Dmel\CG15602 (IP09819p) in Drosophila melanogaster [Q4QQ70]

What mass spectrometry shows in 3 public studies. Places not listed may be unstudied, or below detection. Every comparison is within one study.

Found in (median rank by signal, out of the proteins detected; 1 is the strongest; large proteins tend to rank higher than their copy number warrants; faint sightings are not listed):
  testis	#3300 of 5700 (1 study)

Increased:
  salm knockdown vs wild type, in indirect flight muscles of adult Drosophila melanogaster: 1.6x (n=2)

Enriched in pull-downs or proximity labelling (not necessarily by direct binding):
  MIM-Emerald pull-down vs yw control pull-down, in anti-GFP pull-downs from salivary glands of third instar Drosophila melanogaster larvae: 3.6x (n=4)